# Inner membrane complex protein IMC2A (TGGT1_228170), Toxoplasma gondii

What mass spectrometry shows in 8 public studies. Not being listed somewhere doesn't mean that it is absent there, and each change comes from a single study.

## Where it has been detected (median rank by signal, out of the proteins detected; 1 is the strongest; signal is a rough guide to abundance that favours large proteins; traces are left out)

  cultured cells — #100 of 2600 (1 study)
  tachyzoites — #210 of 4400 (3 studies, 69 to 580)

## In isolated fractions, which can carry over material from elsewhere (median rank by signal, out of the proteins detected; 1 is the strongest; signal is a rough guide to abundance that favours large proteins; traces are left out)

  tachyzoites, ectosomes — #20 of 230 (1 study)
  tachyzoites, vesicle-depleted supernatant — #64 of 510 (1 study)
  tachyzoites, exosomes — #80 of 320 (1 study)
  tachyzoites, cytoskeleton — #210 of 980 (1 study)
  tachyzoites, secreted proteins — #180 of 610 (1 study)

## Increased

  cultured human cells; Toxoplasma gondii infection vs uninfected: quantified only in infected (n=6)
  mitochondria enriched from cultured human cells; Toxoplasma gondii infection vs uninfected: quantified only in infected (n=3)
  Toxoplasma gondii GT1 tachyzoites purified from infected human foreskin fibroblast cultures; iron depletion (deferoxamine) vs control: 1.7x (n=3)

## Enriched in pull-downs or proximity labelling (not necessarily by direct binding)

  anti-HA pull-downs from human foreskin fibroblasts infected with Toxoplasma gondii RH strain; HCE1-HA pull-down vs untagged RH control pull-down: quantified only in HCE1-HA (n=2)